## Arabidopsis thaliana XDH1 – Xanthine dehydrogenase 1

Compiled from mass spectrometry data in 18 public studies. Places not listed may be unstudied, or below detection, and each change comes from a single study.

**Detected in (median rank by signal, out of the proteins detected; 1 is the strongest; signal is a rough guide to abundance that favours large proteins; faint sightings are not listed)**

- seed [#1500 of 7800 (1 study)]
- root [#1700 of 7100 (4 studies, 1500 to 2700)]
- dry seed [#1100 of 2800 (1 study)]
- leaf epidermis [#1400 of 3700 (1 study)]
- leaf epidermis (Arabidopsis thaliana with Fusarium graminearum) [#1800 of 3600 (1 study)]
- shoot [#2400 of 6100 (2 studies, 2000 to 2800)]
- cultured cells [#2800 of 5100 (2 studies, 1300 to 4200)]
- seedling [#3100 of 5400 (7 studies, 1700 to 3500)]

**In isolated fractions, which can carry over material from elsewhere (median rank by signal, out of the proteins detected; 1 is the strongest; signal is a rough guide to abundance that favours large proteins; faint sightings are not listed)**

- hypocotyl, cytosol [#710 of 2900 (1 study)]
- seed, polysomes [#1700 of 6400 (1 study)]
- seed, monosomes [#1700 of 6300 (1 study)]

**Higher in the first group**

- Cvi-0 vs Col-0, imbibed seeds, monosomal fraction [seeds of Arabidopsis thaliana accession Cvi-0 vs seeds of Arabidopsis thaliana accession Col-0]: 2x (n=3)
- Cvi-0 vs Col-0, imbibed seeds, polysomal fraction [seeds of Arabidopsis thaliana accession Cvi-0 vs seeds of Arabidopsis thaliana accession Col-0]: 1.9x (n=3)
- nitrogen starvation vs control with nitrogen [Arabidopsis thaliana Col-0 plants]: 2.2x (n=4)
- carbon starvation vs control with carbon, in atg5 knockout [Arabidopsis thaliana plants]: 2x (n=4)
- nitrogen starvation vs control with nitrogen, in atg5 knockout [Arabidopsis thaliana plants]: 1.7x (n=4)
- carbon starvation vs control with carbon, in atg7 knockout [Arabidopsis thaliana plants]: 1.6x (n=4); this study has 3 more such comparisons